**Phosphoinositide species in vehicle-treated, uninfected human A549-ACE2 lung epithelial cells**

A549 is a human lung adenocarcinoma epithelial line. The variant here expresses ACE2, the SARS-CoV-2 entry receptor, so it can be infected. These cells are the vehicle control in a study of RMC-113, an inhibitor of the lipid kinases PIKfyve and PIP4K2C. Phosphoinositides were acid-extracted and methylated, then separated on a chiral column so that isomers differing only in which inositol positions carry phosphate can be told apart by mass spectrometry.

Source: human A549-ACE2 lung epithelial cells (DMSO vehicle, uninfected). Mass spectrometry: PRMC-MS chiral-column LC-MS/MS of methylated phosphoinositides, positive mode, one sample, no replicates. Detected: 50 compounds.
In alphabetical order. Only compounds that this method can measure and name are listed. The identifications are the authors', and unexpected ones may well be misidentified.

• PI 32:1
• PI 34:0
• PI 34:1
• PI 34:2
• PI 36:0
• PI 36:1
• PI 36:2
• PI 36:3
• PI 36:4
• PI 38:3
• PI 38:4
• PI 38:5
• PI 38:6
• PI 40:4
• PI 40:5
• PI 40:6
• PIP 32:1
• PIP 34:0
• PIP 34:1
• PIP 34:2
• PIP 36:0
• PIP 36:1
• PIP 36:2
• PIP 36:3
• PIP 36:4
• PIP 38:3
• PIP 38:4
• PIP 38:5
• PIP 38:6
• PIP 40:4
• PIP 40:5
• PIP 40:6
• PIP2 32:1
• PIP2 34:1
• PIP2 34:2
• PIP2 36:0
• PIP2 36:1
• PIP2 36:2
• PIP2 36:3
• PIP2 36:4
• PIP2 38:3
• PIP2 38:4
• PIP2 38:5
• PIP2 40:4
• PIP2 40:5
• PIP2 40:6
• PIP2(4,5) 32:1
• PIP3 36:4
• PIP3 38:4
• PIP3 38:5

The list covers phosphatidylinositol and its mono-, bis- and trisphosphorylated forms. Each is reported as a sum composition of total acyl carbons and double bonds, mostly 32 to 40 carbons with up to six double bonds. Most PIP and PIP2 entries are named only by class and acyl chain, so they do not say which positions on the inositol ring are phosphorylated.